CTNNA3 – Catenin alpha 3 in Sus scrofa [A0A287AZQ1]

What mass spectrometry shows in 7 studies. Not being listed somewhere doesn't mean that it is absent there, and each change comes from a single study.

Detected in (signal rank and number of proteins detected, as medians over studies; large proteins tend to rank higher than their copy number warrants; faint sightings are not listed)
heart left ventricle: #360 of 2400 (2 studies, 320 to 400)
heart: #280 of 1400 (1 study)
heart: #770 of 2400 (1 study)
left atrium: #2800 of 5200 (1 study)
caudate nucleus: #2900 of 5100 (1 study)
cerebral cortex: #3000 of 4600 (1 study)
right ventricle: #3300 of 5000 (1 study)
left ventricle: #3200 of 5000 (1 study)
right atrium: #3300 of 5200 (1 study)

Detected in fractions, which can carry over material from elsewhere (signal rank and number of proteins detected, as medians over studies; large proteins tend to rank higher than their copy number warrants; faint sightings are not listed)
heart, extracellular matrix: #45 of 530 (1 study)